== Mrpl51 – Large ribosomal subunit protein mL51, Rattus norvegicus ==

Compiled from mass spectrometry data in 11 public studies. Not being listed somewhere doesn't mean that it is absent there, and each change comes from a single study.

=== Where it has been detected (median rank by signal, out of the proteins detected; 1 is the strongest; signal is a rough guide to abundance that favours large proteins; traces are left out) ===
kidney tubules; no. 2000 of 5900 (1 study)
R28 cells; no. 1800 of 4200 (1 study)
INS-1 cells; no. 2400 of 5000 (1 study)
glomerulus; no. 2800 of 6200 (1 study)
heart; no. 3100 of 6500 (2 studies, 2600 to 3600)
frontal cortex; no. 2800 of 4800 (1 study)
INS-1E cells; no. 4700 of 10000 (1 study)
left ventricle; no. 3500 of 5400 (1 study)
kidney; no. 3500 of 5100 (1 study)

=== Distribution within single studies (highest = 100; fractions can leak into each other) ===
fractions of INS-1E cells: membranes 100, whole 64, nucleus 47

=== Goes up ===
membrane-enriched fraction of rat L6 myoblast cell line differentiated into myotubes | 3 days of differentiation vs undifferentiated myoblasts | 1.5× (n=3)
membrane-enriched fraction of rat L6 myoblast cell line differentiated into myotubes | 7-day myotubes vs undifferentiated myoblasts | 1.4× (n=3)

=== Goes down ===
neonatal rat ventricular myocytes in culture | Tbx18 transduction vs GFP transduction | 1.4× (n=5)